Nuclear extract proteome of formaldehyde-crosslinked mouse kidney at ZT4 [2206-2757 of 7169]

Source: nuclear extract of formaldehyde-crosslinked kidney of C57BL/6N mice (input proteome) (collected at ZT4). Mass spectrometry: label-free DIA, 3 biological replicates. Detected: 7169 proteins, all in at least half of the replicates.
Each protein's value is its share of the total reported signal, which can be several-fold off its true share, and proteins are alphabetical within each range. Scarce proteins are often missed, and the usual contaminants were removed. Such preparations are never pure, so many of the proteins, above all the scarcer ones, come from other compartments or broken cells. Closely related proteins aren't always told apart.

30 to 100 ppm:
Gene	Description
Aacs	Acetoacetyl-CoA synthetase
Aak1	AP2-associated protein kinase 1
Abca6	ATP-binding cassette sub-family A member 6
Abcg2	Broad substrate specificity ATP-binding cassette transporter ABCG2
Abi2	Abl interactor 2
Acad9	Complex I assembly factor ACAD9, mitochondrial
Acbd3	Golgi resident protein GCP60
Acnat2	Acyl-coenzyme A amino acid N-acyltransferase 2
Acot3	Acyl-coenzyme A thioesterase 3
Acp6	Lysophosphatidic acid phosphatase type 6
Acsf2	Medium-chain acyl-CoA ligase ACSF2, mitochondrial
Actn2	Alpha-actinin-2
Acyp1	Acylphosphatase-1
Adam10	Disintegrin and metalloproteinase domain-containing protein 10
Adss2	Adenylosuccinate synthetase isozyme 2
Afg1l	AFG1-like ATPase
Afg2a	ATPase family gene 2 protein homolog A
Afg3l2	Mitochondrial inner membrane m-AAA protease component AFG3L2
Ahctf1	Protein ELYS
Akr1b10	Aldo-keto reductase family 1, member B10 (aldose reductase)
Alkbh3	Alpha-ketoglutarate-dependent dioxygenase alkB homolog 3
Amdhd2	N-acetylglucosamine-6-phosphate deacetylase
Anxa13	Annexin A13
Anxa3	Annexin A3
Anxa4	Annexin A4
Anxa7	Annexin A7
Ap3d1	AP-3 complex subunit delta-1
Apex1	DNA repair nuclease/redox regulator APEX1
Apoc3	Apolipoprotein C-III
Appl1	DCC-interacting protein 13-alpha
Arf5	ADP-ribosylation factor 5
Arhgap17	Rho GTPase-activating protein 17
Arid1a	AT-rich interactive domain-containing protein 1A
Arl3	ADP-ribosylation factor-like protein 3
Arl6ip1	ADP-ribosylation factor-like protein 6-interacting protein 1
Arl6ip4	ADP-ribosylation factor-like protein 6-interacting protein 4
Arpin	Arpin
Arpp19	cAMP-regulated phosphoprotein 19
Arsb	Arylsulfatase B
Arvcf	Splicing regulator ARVCF
Asb9	Ankyrin repeat and SOCS box protein 9
Aspscr1	Tether containing UBX domain for GLUT4
Atg3	Ubiquitin-like-conjugating enzyme ATG3
Atl2	Atlastin-2
Atl3	Atlastin-3
Atp1a2	Sodium/potassium-transporting ATPase subunit alpha-2
Atrx	Transcriptional regulator ATRX
Atxn2	Ataxin-2
Aup1	Lipid droplet-regulating VLDL assembly factor AUP1
Baiap2l2	BAR/IMD domain-containing adapter protein 2-like 2
Bax	Apoptosis regulator BAX
Bet1	BET1 homolog
Bin1	Myc box-dependent-interacting protein 1
Bnip3	BCL2/adenovirus E1B 19 kDa protein-interacting protein 3
Bod1	Biorientation of chromosomes in cell division protein 1
Bsdc1	BSD domain-containing protein 1
Bub3	Mitotic checkpoint protein BUB3
C4b	Complement C4-B
C4bpa	C4b-binding protein
Ca12	Carbonic anhydrase 12
Camk1	Calcium/calmodulin-dependent protein kinase type 1
Capn1	Calpain-1 catalytic subunit
Card19	Caspase recruitment domain-containing protein 19
Cars2	Probable cysteine--tRNA ligase, mitochondrial
Casp8	Caspase-8
Cbr3	Carbonyl reductase [NADPH] 3
Ccar2	Cell cycle and apoptosis regulator protein 2
Ccdc22	Coiled-coil domain-containing protein 22
Ccdc6	Coiled-coil domain-containing protein 6
Ccdc9	Coiled-coil domain-containing protein 9
Cd151	CD151 antigen
Cd36	Platelet glycoprotein 4
Cd99l2	CD99 antigen-like protein 2
Cdc42ep2	Cdc42 effector protein 2
Cdh11	Cadherin-11
Cdk2ap1	Cyclin-dependent kinase 2-associated protein 1
Cdk5	Cyclin-dependent kinase 5
Cdk5rap3	CDK5 regulatory subunit-associated protein 3
Cdkn1b	Cyclin-dependent kinase inhibitor 1B
Cds2	Phosphatidate cytidylyltransferase 2
Cep170b	Centrosomal protein of 170 kDa protein B
Cgn	Cingulin
Chd4	Chromodomain-helicase-DNA-binding protein 4
Clic3	Chloride intracellular channel protein 3
Cops5	COP9 signalosome complex subunit 5
Cops6	COP9 signalosome complex subunit 6
Coq6	Ubiquinone biosynthesis monooxygenase COQ6, mitochondrial
Coro7	Coronin-7
Cox17	Cytochrome c oxidase copper chaperone
Cpeb4	Cytoplasmic polyadenylation element-binding protein 4
Cpn2	Carboxypeptidase N subunit 2
Cpne1	Copine-1
Creg1	Protein CREG1
Crkl	Crk-like protein
Csnk1a1	Casein kinase I isoform alpha
Csnk2a2	Casein kinase II subunit alpha'
Cstf2	Cleavage stimulation factor subunit 2
Ctcf	Transcriptional repressor CTCF
Ctnnbl1	Beta-catenin-like protein 1
Cutc	Copper homeostasis protein cutC homolog
Cux1	Homeobox protein cut-like 1
Cwc15	Spliceosome-associated protein CWC15 homolog
Cyb5r1	NADH-cytochrome b5 reductase 1
Cyfip1	Cytoplasmic FMR1-interacting protein 1
Cygb	Cytoglobin
Cyp4a10	Cytochrome P450 4A10
Dcaf8	DDB1- and CUL4-associated factor 8
Dcakd	Dephospho-CoA kinase domain-containing protein
Dcun1d2	DCN1-like protein 2
Ddb1	DNA damage-binding protein 1
Ddt	D-dopachrome decarboxylase
Ddx39a	ATP-dependent RNA helicase DDX39A
Ddx42	ATP-dependent RNA helicase DDX42
Ddx6	Probable ATP-dependent RNA helicase DDX6
Dmac2l	ATP synthase subunit s, mitochondrial
Dmd	Dystrophin
Dnaja4	DnaJ homolog subfamily A member 4
Dnajb1	DnaJ homolog subfamily B member 1
Dnajb4	DnaJ homolog subfamily B member 4
Dnajc1	DnaJ homolog subfamily C member 1
Dnajc11	DnaJ homolog subfamily C member 11
Dnajc19	Mitochondrial import inner membrane translocase subunit TIM14
Dnajc8	DnaJ homolog subfamily C member 8
Dpm1	Dolichol-phosphate mannosyltransferase subunit 1
Dtnb	Dystrobrevin beta
Dus3l	tRNA-dihydrouridine(47) synthase [NAD(P)(+)]-like
Ears2	Nondiscriminating glutamyl-tRNA synthetase EARS2, mitochondrial
Ebp	3-beta-hydroxysteroid-Delta(8),Delta(7)-isomerase
Echdc1	Ethylmalonyl-CoA decarboxylase
Eef1akmt1	EEF1A lysine methyltransferase 1
Eefsec	Selenocysteine-specific elongation factor
Efhd1	EF-hand domain-containing protein D1
Eif2a	Eukaryotic translation initiation factor 2A
Eif3l	Eukaryotic translation initiation factor 3 subunit L
Eloa	Elongin-A
Emc2	ER membrane protein complex subunit 2
Emd	Emerin
Emilin1	EMILIN-1
Endod1	Endonuclease domain-containing 1 protein
Enpep	Glutamyl aminopeptidase
Ep300	Histone acetyltransferase p300
Eprs1	Bifunctional glutamate/proline--tRNA ligase
Ero1a	ERO1-like protein alpha
Esyt1	Extended synaptotagmin-1
Exoc4	Exocyst complex component 4
Exoc7	Exocyst complex component 7
Exosc1	Exosome complex component CSL4
F8a1	40-kDa huntingtin-associated protein
Faf2	FAS-associated factor 2
Fam114a2	Protein FAM114A2
Fam151a	Protein FAM151A
Fam32a	Protein FAM32A
Fam91a1	Protein FAM91A1
Fam98a	Protein FAM98A
Fars2	Phenylalanine--tRNA ligase, mitochondrial
Fbxo7	F-box only protein 7
Fdxr	NADPH:adrenodoxin oxidoreductase, mitochondrial
Fggy	FGGY carbohydrate kinase domain-containing protein
Fip1l1	Pre-mRNA 3'-end-processing factor FIP1
Fkbp5	Peptidyl-prolyl cis-trans isomerase FKBP5
Flot1	Flotillin-1
Fmo5	Flavin-containing monooxygenase 5
Fnbp1	Formin-binding protein 1
Fnbp1l	Formin-binding protein 1-like
Fut8	Alpha-(1,6)-fucosyltransferase
Fxn	Frataxin, mitochondrial
G6pdx	Glucose-6-phosphate 1-dehydrogenase X
Gadd45gip1	Large ribosomal subunit protein mL64
Galm	Galactose mutarotase
Gatc	Glutamyl-tRNA(Gln) amidotransferase subunit C, mitochondrial
Gbe1	1,4-alpha-glucan-branching enzyme
Gcn1	Stalled ribosome sensor GCN1
Gdi1	Rab GDP dissociation inhibitor alpha
Gfm2	Ribosome-releasing factor 2, mitochondrial
Gfpt1	Glutamine--fructose-6-phosphate aminotransferase [isomerizing] 1
Gigyf2	GRB10-interacting GYF protein 2
Gimap5	GTPase IMAP family member 5
Glb1	Beta-galactosidase
Glrx2	Glutaredoxin-2, mitochondrial
Gltp	Glycolipid transfer protein
Gmpr	GMP reductase 1
Gmps	GMP synthase [glutamine-hydrolyzing]
Gnb1	Guanine nucleotide-binding protein G(I)/G(S)/G(T) subunit beta-1
Gnl1	Guanine nucleotide-binding protein-like 1
Golga2	Golgin subfamily A member 2
Golga5	Golgin subfamily A member 5
Golim4	Golgi integral membrane protein 4
Gpd1l	Glycerol-3-phosphate dehydrogenase 1-like protein
Grb7	Growth factor receptor-bound protein 7
Gsk3a	Glycogen synthase kinase-3 alpha
Gtf2f2	General transcription factor IIF subunit 2
Gtf2i	General transcription factor II-I
Guca2b	Guanylate cyclase activator 2B
H1-1	Histone H1.1
Haao	3-hydroxyanthranilate 3,4-dioxygenase
Habp4	Intracellular hyaluronan-binding protein 4
Hars1	Histidine--tRNA ligase, cytoplasmic
Hbb-y	Hemoglobin subunit epsilon-Y2
Hbq1b	Globin d1
Hip1r	Huntingtin-interacting protein 1-related protein
Hmg20a	High mobility group protein 20A
Hmga2	High mobility group protein HMGI-C
Hmgn5	High mobility group nucleosome-binding domain-containing protein 5
Hook1	Protein Hook homolog 1
Hook2	Protein Hook homolog 2
Hsd3b6	3 beta-hydroxysteroid dehydrogenase/Delta 5-->4-isomerase type 6
Hspa12a	Heat shock 70 kDa protein 12A
Hsph1	Heat shock protein 105 kDa
Hyal2	Hyaluronidase-2
Icam2	Intercellular adhesion molecule 2
Igf2r	Cation-independent mannose-6-phosphate receptor
Igfbp4	Insulin-like growth factor-binding protein 4
Ighg3	Isoform of A0A1Y7VJN6, Immunoglobulin heavy constant gamma 3
Igkv10-96	Immunoglobulin kappa variable 10-96
Igkv5-39	Immunoglobulin kappa variable 5-39
Igkv8-24	Immunoglobulin kappa chain variable 8-24
Ik	Protein Red
Impa1	Inositol monophosphatase 1
Ipo5	Importin-5
Iqgap2	Ras GTPase-activating-like protein IQGAP2
Irgm1	Immunity-related GTPase family M protein 1
Isoc1	Isochorismatase domain-containing protein 1
Isoc2b	Isochorismatase domain-containing protein 2B
Ist1	IST1 homolog
Isy1	Pre-mRNA-splicing factor ISY1 homolog
Itfg1	T-cell immunomodulatory protein
Itga2b	Integrin alpha-IIb
Itga8	Integrin alpha-8
Itgav	Integrin alpha-V
Itih5	Inter-alpha-trypsin inhibitor heavy chain H5
Itm2b	Integral membrane protein 2B
Itpr2	Inositol 1,4,5-trisphosphate-gated calcium channel ITPR2
Itsn1	Intersectin-1
Jup	Junction plakoglobin
Kalrn	Kalirin
Kidins220	Isoform of E9Q9B7, Kinase D-interacting substrate 220
Kif21a	Kinesin-like protein KIF21A
Kif21b	Kinesin-like protein KIF21B
Kl	Klotho
Klhdc7a	Kelch domain-containing protein 7A
Kpna3	Importin subunit alpha-4
Lamb1	Laminin subunit beta-1
Lamb2	Laminin subunit beta-2
Lancl1	Glutathione S-transferase LANCL1
Larp1	La-related protein 1
Larp4	La-related protein 4
Lbr	Delta(14)-sterol reductase LBR
Lcp1	Plastin-2
Lgalsl	Galectin-related protein
Limd1	LIM domain-containing protein 1
Lrrc1	Leucine-rich repeat-containing protein 1
Lsm1	U6 snRNA-associated Sm-like protein LSm1
Map1lc3b	Microtubule-associated protein 1 light chain 3 beta
Map2	Microtubule-associated protein 2
Map2k4	Dual specificity mitogen-activated protein kinase kinase 4
Map3k11	Mitogen-activated protein kinase kinase kinase 11
Mapkapk2	MAP kinase-activated protein kinase 2
Mapre3	Microtubule-associated protein RP/EB family member 3
Mbp	Myelin basic protein
Mcpt4	Mast cell protease 4
Mcrip1	Mapk-regulated corepressor-interacting protein 1
Med9	Mediator of RNA polymerase II transcription subunit 9
Mfap5	Microfibrillar-associated protein 5
Mia2	Melanoma inhibitory activity protein 2
Micos13	MICOS complex subunit MIC13
Mien1	Migration and invasion enhancer 1
Misp	Mitotic interactor and substrate of PLK1
Mlf2	Myeloid leukemia factor 2
Mpdz	Multiple PDZ domain protein
Mphosph10	U3 small nucleolar ribonucleoprotein protein MPP10
Mri1	Methylthioribose-1-phosphate isomerase
Mrpl11	Large ribosomal subunit protein uL11m
Mrpl14	Large ribosomal subunit protein uL14m
Mrpl15	Large ribosomal subunit protein uL15m
Mrpl19	Large ribosomal subunit protein bL19m
Mrpl28	Large ribosomal subunit protein bL28m
Mrpl32	Large ribosomal subunit protein bL32m
Mrpl37	Large ribosomal subunit protein mL37
Mrpl40	Large ribosomal subunit protein mL40
Mrpl41	Large ribosomal subunit protein mL41
Mrpl44	Large ribosomal subunit protein mL44
Mrpl45	Large ribosomal subunit protein mL45
Mrpl49	Large ribosomal subunit protein mL49
Mrps11	Small ribosomal subunit protein uS11m
Mrps9	Small ribosomal subunit protein uS9m
Mterf2	Transcription termination factor 2, mitochondrial
Mterf3	Transcription termination factor 3, mitochondrial
Mtrfr	Mitochondrial translation release factor in rescue
Mturn	Maturin
Mybbp1a	Myb-binding protein 1A
Myo1b	Unconventional myosin-Ib
Myo5b	Unconventional myosin-Vb
Naa10	N-alpha-acetyltransferase 10
Nars1	Asparagine--tRNA ligase, cytoplasmic
Nat8	N-acetyltransferase 8
Nat8f3	N-acetyltransferase family 8 member 3
Nckap1	Nck-associated protein 1
Ncoa5	Nuclear receptor coactivator 5
Ncor1	Nuclear receptor corepressor 1
Ndel1	Nuclear distribution protein nudE-like 1
Ndufaf2	NADH dehydrogenase [ubiquinone] 1 alpha subcomplex assembly factor 2
Ndufb11	NADH dehydrogenase [ubiquinone] 1 beta subcomplex subunit 11, mitochondrial
Ndufs7	NADH dehydrogenase [ubiquinone] iron-sulfur protein 7, mitochondrial
Nectin3	Nectin-3
Nmral1	NmrA-like family domain-containing protein 1
Nmt1	Glycylpeptide N-tetradecanoyltransferase 1
Nop10	H/ACA ribonucleoprotein complex subunit 3
Nop56	Nucleolar protein 56
Nop58	Nucleolar protein 58
Notch3	Neurogenic locus notch homolog protein 3
Nphs1	Nephrin
Nsun2	RNA cytosine C(5)-methyltransferase NSUN2
Nt5c3b	7-methylguanosine phosphate-specific 5'-nucleotidase
Nubp2	Cytosolic Fe-S cluster assembly factor NUBP2
Nudt16	U8 snoRNA-decapping enzyme
Nudt6	Nucleoside diphosphate-linked moiety X motif 6
Nudt8	Mitochondrial coenzyme A diphosphatase NUDT8
Nufip2	FMR1-interacting protein NUFIP2
Nup133	Nuclear pore complex protein Nup133
Nup205	Isoform of B9EJ54, Nucleoporin 205
Nup214	Nuclear pore complex protein Nup214
Nup35	Nucleoporin NUP35
Nup93	Nuclear pore complex protein Nup93
Nup98	Nuclear pore complex protein Nup98-Nup96
Odr4	Protein odr-4 homolog
Ogt	UDP-N-acetylglucosamine--peptide N-acetylglucosaminyltransferase 110 kDa subunit
Os9	Protein OS-9
Osbp	Oxysterol-binding protein 1
Osbpl3	Oxysterol-binding protein-related protein 3
Osbpl5	Oxysterol-binding protein-related protein 5
Osbpl8	Oxysterol-binding protein-related protein 8
Otud6b	Deubiquitinase OTUD6B
Oxsm	3-oxoacyl-[acyl-carrier-protein] synthase, mitochondrial
Oxsr1	Serine/threonine-protein kinase OSR1
Paics	Bifunctional phosphoribosylaminoimidazole carboxylase/phosphoribosylaminoimidazole succinocarboxamide synthetase
Pak1	Serine/threonine-protein kinase PAK 1
Pam16	Mitochondrial import inner membrane translocase subunit TIM16
Paox	Peroxisomal N(1)-acetyl-spermine/spermidine oxidase
Patj	InaD-like protein
Pbld1	Phenazine biosynthesis-like domain-containing protein 1
Pck2	Phosphoenolpyruvate carboxykinase [GTP], mitochondrial
Pdlim3	PDZ and LIM domain protein 3
Pdp2	[Pyruvate dehydrogenase [acetyl-transferring]]-phosphatase 2, mitochondrial
Pdpk1	3-phosphoinositide-dependent protein kinase 1
Pds5b	Sister chromatid cohesion protein PDS5 homolog B
Pecam1	Platelet endothelial cell adhesion molecule
Pef1	Peflin
Pex11a	Peroxisomal membrane protein 11A
Pex26	Peroxisome assembly protein 26
Pfkp	ATP-dependent 6-phosphofructokinase, platelet type
Pfn2	Profilin-2
Pgm1	Phosphoglucomutase-1
Phax	Phosphorylated adapter RNA export protein
Phc2	Polyhomeotic-like protein 2
Pigs	GPI-anchor transamidase component PIGS
Pkp4	Plakophilin-4
Plaa	Phospholipase A-2-activating protein
Plekha6	Pleckstrin homology domain-containing family A member 6
Plekhg1	Pleckstrin homology domain containing, family G (with RhoGef domain) member 1
Plin3	Perilipin-3
Pls1	Plastin-1
Pml	Protein PML
Ppfia1	Ppfia1 protein
Ppfibp1	Liprin-beta-1
Ppic	Peptidyl-prolyl cis-trans isomerase C
Ppl	Periplakin
Ppme1	Protein phosphatase methylesterase 1
Ppp1r8	Nuclear inhibitor of protein phosphatase 1
Ppp2ca	Serine/threonine-protein phosphatase 2A catalytic subunit alpha isoform
Prcp	Lysosomal Pro-X carboxypeptidase
Prkab1	5'-AMP-activated protein kinase subunit beta-1
Prr15l	Proline-rich protein 15-like protein
Prrc2a	Protein PRRC2A
Prx	Periaxin
Prxl2b	Prostamide/prostaglandin F synthase
Psmb3	Proteasome subunit beta type-3
Psmb5	Proteasome subunit beta type-5
Psmd10	26S proteasome non-ATPase regulatory subunit 10
Psmd12	26S proteasome non-ATPase regulatory subunit 12
Psmd14	26S proteasome non-ATPase regulatory subunit 14
Psmd3	26S proteasome non-ATPase regulatory subunit 3
Psmd8	26S proteasome non-ATPase regulatory subunit 8
Psme3	Proteasome activator complex subunit 3
Psph	Phosphoserine phosphatase
Ptgr2	Prostaglandin reductase 2
Pth1r	Parathyroid hormone/parathyroid hormone-related peptide receptor
Ptprf	Receptor-type tyrosine-protein phosphatase F
Ptrh2	Peptidyl-tRNA hydrolase 2, mitochondrial
Pvalb	Parvalbumin alpha
Pxmp2	Peroxisomal membrane protein 2
Pxmp4	Peroxisomal membrane protein 4
Pygb	Glycogen phosphorylase, brain form
Pygl	Glycogen phosphorylase, liver form
Pym1	Partner of Y14 and mago
Q8VE95	UPF0598 protein C8orf82 homolog
Rab18	Ras-related protein Rab-18
Rabep2	Rab GTPase-binding effector protein 2
Rae1	mRNA export factor
Ramac	RNA guanine-N7 methyltransferase activating subunit
Rap1gap2	Rap1 GTPase-activating protein 2
Rap1gds1	Rap1 GTPase-GDP dissociation stimulator 1
Rarres2	Retinoic acid receptor responder protein 2
Rbm12	RNA-binding protein 12
Rbm42	RNA-binding protein 42
Rbm47	RNA-binding protein 47
Rbm5	RNA-binding protein 5
Rchy1	RING finger and CHY zinc finger domain-containing protein 1
Rcn3	Reticulocalbin-3
Rdh16	Retinol dehydrogenase 16
Rdh16f2	Cis-retinol/3alpha hydroxysterol short-chain dehydrogenase-like protein
Rdh7	Retinol dehydrogenase 7
Rela	Transcription factor p65
Relch	RAB11-binding protein RELCH
Reps2	RalBP1-associated Eps domain-containing protein 2
Rer1	Protein RER1
Rhoc	Rho-related GTP-binding protein RhoC
Rhog	Rho-related GTP-binding protein RhoG
Rhot2	Mitochondrial Rho GTPase 2
Rnaset2a/Rnaset2b	Ribonuclease T2-A
Rnf181	E3 ubiquitin-protein ligase RNF181
Rnf2	E3 ubiquitin-protein ligase RING2
Rpl13a	Large ribosomal subunit protein uL13
Rps6ka1	Ribosomal protein S6 kinase alpha-1
Rrp1	Ribosomal RNA processing protein 1 homolog A
Rrp7a	Ribosomal RNA-processing protein 7 homolog A
Rtn4	Reticulon-4
Ruvbl1	RuvB-like 1
Ruvbl2	RuvB-like 2
Rwdd2b	RWD domain-containing protein 2B
S100a4	Protein S100-A4
Saa2	Serum amyloid A-2 protein
Sacm1l	Phosphatidylinositol-3-phosphatase SAC1
Sae1	SUMO-activating enzyme subunit 1
Samd9l	Sterile alpha motif domain-containing protein 9-like
Samhd1	Deoxynucleoside triphosphate triphosphohydrolase SAMHD1
Sart1	U4/U6.U5 tri-snRNP-associated protein 1
Sbds	Ribosome maturation protein SBDS
Scaf11	SR-related CTD-associated factor 11
Scamp2	Secretory carrier-associated membrane protein 2
Sco1	Protein SCO1 homolog, mitochondrial
Scpep1	Retinoid-inducible serine carboxypeptidase
Scrn3	Secernin-3
Scyl2	SCY1-like protein 2
Sdcbp	Syntenin-1
Sdf4	45 kDa calcium-binding protein
Sdhaf1	Succinate dehydrogenase assembly factor 1, mitochondrial
Sdhaf4	Succinate dehydrogenase assembly factor 4, mitochondrial
Sdr39u1	Epimerase family protein SDR39U1
Sec16a	Protein transport protein Sec16A
Sec24a	Protein transport protein Sec24A
Sec61a1	Protein transport protein Sec61 subunit alpha isoform 1
Seh1l	Nucleoporin SEH1
Sepsecs	O-phosphoseryl-tRNA(Sec) selenium transferase
Septin4	Septin-4
Serpinb9	Leukocyte elastase inhibitor
Sf3b3	Splicing factor 3B subunit 3
Sh3gl2	Endophilin-A1
Sike1	Suppressor of IKBKE 1
Sin3a	Paired amphipathic helix protein Sin3a
Sipa1l1	Signal-induced proliferation-associated 1-like protein 1
Slc25a13	Electrogenic aspartate/glutamate antiporter SLC25A13, mitochondrial
Slc25a3	Solute carrier family 25 member 3
Slc25a42	Mitochondrial coenzyme A transporter SLC25A42
Slc4a1	Band 3 anion transport protein
Slc9a3	Sodium/hydrogen exchanger 3
Slk	STE20-like serine/threonine-protein kinase
Smarcc1	SWI/SNF complex subunit SMARCC1
Smc3	Structural maintenance of chromosomes protein 3
Snrnp27	U4/U6.U5 small nuclear ribonucleoprotein 27 kDa protein
Sntb1	Beta-1-syntrophin
Sntb2	Beta-2-syntrophin
Snx8	Sorting nexin-8
Sostdc1	Sclerostin domain-containing protein 1
Spg7	Mitochondrial inner membrane m-AAA protease component paraplegin
Sptlc2	Serine palmitoyltransferase 2
Srpk1	SRSF protein kinase 1
Srprb	Signal recognition particle receptor subunit beta
Ssbp1	Single-stranded DNA-binding protein, mitochondrial
Ssr3	Translocon-associated protein subunit gamma
Stam2	Signal transducing adapter molecule 2
Stau1	Double-stranded RNA-binding protein Staufen homolog 1
Stk24	Serine/threonine-protein kinase 24
Stt3b	Dolichyl-diphosphooligosaccharide--protein glycosyltransferase subunit STT3B
Stxbp2	Syntaxin-binding protein 2
Sumo2	Small ubiquitin-related modifier 2
Sun1	SUN domain-containing protein 1
Swi5	DNA repair protein SWI5 homolog
Synj1	Synaptojanin-1
Tango2	Transport and Golgi organization 2 homolog
Tbc1d10a	TBC1 domain family member 10A
Tbcb	Tubulin-folding cofactor B
Tbl2	Transducin beta-like protein 2
Tbrg4	FAST kinase domain-containing protein 4
Tcf4	Transcription factor 4
Tgfb1i1	Transforming growth factor beta-1-induced transcript 1 protein
Thsd7a	Thrombospondin type-1 domain-containing protein 7A
Tm9sf3	Transmembrane 9 superfamily member 3
Tmem119	Transmembrane protein 119
Tmem214	Transmembrane protein 214
Tmem43	Transmembrane protein 43
Tmem9b	Transmembrane protein 9B
Tnpo1	Transportin-1
Tomm40	Mitochondrial import receptor subunit TOM40 homolog
Tomm70	Mitochondrial import receptor subunit TOM70
Tor1b	Torsin-1B
Tpd52	Tumor protein D52
Trappc2	Trafficking protein particle complex subunit 2
Trappc3	Trafficking protein particle complex subunit 3
Trmt5	tRNA (guanine(37)-N(1))-methyltransferase
Trnt1	CCA tRNA nucleotidyltransferase 1, mitochondrial
Tsg101	Tumor susceptibility gene 101 protein
Ttc38	Tetratricopeptide repeat protein 38
Uaca	Uveal autoantigen with coiled-coil domains and ankyrin repeats
Ube2f	NEDD8-conjugating enzyme UBE2F
Ubl5	Ubiquitin-like protein 5
Ubqln2	Ubiquilin-2
Ubr2	E3 ubiquitin-protein ligase UBR2
Ubr4	E3 ubiquitin-protein ligase UBR4
Ubxn2b	UBX domain-containing protein 2B
Ufm1	Ubiquitin-fold modifier 1
Ugdh	UDP-glucose 6-dehydrogenase
Ugt2b17	UDP-glucuronosyltransferase 2B17
Upf1	Regulator of nonsense transcripts 1
Upp1	Uridine phosphorylase 1
Uprt	Uracil phosphoribosyltransferase homolog
Uroc1	Urocanate hydratase
Uros	Uroporphyrinogen-III synthase
Ush1c	Harmonin
Usp30	Ubiquitin carboxyl-terminal hydrolase 30
Usp9x	Ubiquitin carboxyl-terminal hydrolase 9X
Vill	Villin-like protein
Vps26b	Vacuolar protein sorting-associated protein 26B
Vps28	Vacuolar protein sorting-associated protein 28 homolog
Vps37a	Vacuolar protein sorting-associated protein 37A
Vps45	Vacuolar protein sorting-associated protein 45
Vta1	Vacuolar protein sorting-associated protein VTA1 homolog
Vti1a	Vesicle transport through interaction with t-SNAREs homolog 1A
Vti1b	Vesicle transport through interaction with t-SNAREs homolog 1B
Wars2	Tryptophan--tRNA ligase, mitochondrial
Wasf2	Actin-binding protein WASF2
Wdr18	WD repeat-containing protein 18
Wdr91	WD repeat-containing protein 91
Xpc	DNA repair protein complementing XP-C cells homolog
Yars2	Tyrosine--tRNA ligase, mitochondrial
Ylpm1	YLP motif-containing protein 1
Yme1l1	ATP-dependent zinc metalloprotease YME1L1
Ypel5	Protein yippee-like 5
Zc3h14	Zinc finger CCCH domain-containing protein 14
Zc3hc1	Zinc finger C3HC-type protein 1
Zcchc8	Zinc finger CCHC domain-containing protein 8
Zfand1	AN1-type zinc finger protein 1
Znf830	Zinc finger protein 830